HOXB7 – Homeobox protein Hox-B7 in Homo sapiens [P09629]

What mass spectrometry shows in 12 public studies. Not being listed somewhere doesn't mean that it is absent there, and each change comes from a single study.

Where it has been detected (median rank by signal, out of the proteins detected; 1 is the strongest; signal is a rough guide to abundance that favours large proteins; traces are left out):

RKO cells | rank 3300 of 7000 (1 study)
SW480 cells | rank 4000 of 6400 (2 studies, 3800 to 4200)
HEK293 cells | rank 5900 of 8700 (1 study)

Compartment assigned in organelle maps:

nucleus | NCI-H1568 cells, NCI-H727 cells
nucleus/chromatin | U2OS cells
cytosol, including cytoskeleton (UniProt gives nucleus) | HCC827 cells

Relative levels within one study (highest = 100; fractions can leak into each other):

RKO cells 100, HT-29 cells 44, induced pluripotent stem cells 12

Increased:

embryoid bodies differentiated from human hi12 iPSCs vs human hi12 induced pluripotent stem cells | embryoid bodies vs iPSCs | 4.9-fold (n=3)
early-stage non-small cell lung cancer tumours | squamous cell carcinoma vs adenocarcinoma | 1.7-fold (n=32)
early-stage non-small cell lung cancer tumours | large cell neuroendocrine carcinoma vs adenocarcinoma | 2.2-fold (n=10)

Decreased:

human clear cell renal cell carcinoma (ccRCC) cell line cells | STBD1 siRNA knockdown vs control siRNA | 2.3-fold (n=3)
human HEK cells with inducible His-tagged AFG3L2 | doxycycline-induced AFG3L2 E408Q vs uninduced (DMSO) | 2-fold (n=5)
human HEK cells with inducible His-tagged SPG7 | doxycycline-induced SPG7 E409Q vs uninduced (DMSO) | 1.8-fold (n=5)
human MIA PaCa-2 pancreatic cancer cells | JPH203 vs untreated | 2.1-fold (n=3)
human NCI-H1944 lung adenocarcinoma cells | IFN-γ (24 h) vs no IFN-γ, both with negative control siRNA | 1.3-fold (n=3)
human NCI-H1944 lung adenocarcinoma cells | IFN-γ (48 h) vs no IFN-γ, both with negative control siRNA | 1.4-fold (n=3)
human NCI-H1944 lung adenocarcinoma cells | IFN-γ (24 h) vs no IFN-γ, both with PTP4A1 siRNA | 2-fold (n=3)
human NCI-H1944 lung adenocarcinoma cells | IFN-γ (48 h) vs no IFN-γ, both with PTP4A1 siRNA | 1.7-fold (n=3)
human PANC-1 pancreatic cancer cells | RMC-7977 (168 h) vs DMSO | 3.4-fold (n=3)
human SW1222 colorectal cancer cells | hypoxia vs normoxia, both at pH 6.4 | 6.2-fold (n=3)
human SW1222 colorectal cancer cells | acidic pH 6.4 vs pH 7.4, both in hypoxia | 4.7-fold (n=3)

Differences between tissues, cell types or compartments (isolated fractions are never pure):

Homo sapiens | RKO cells vs iPSCs | 8.1-fold higher (n=3)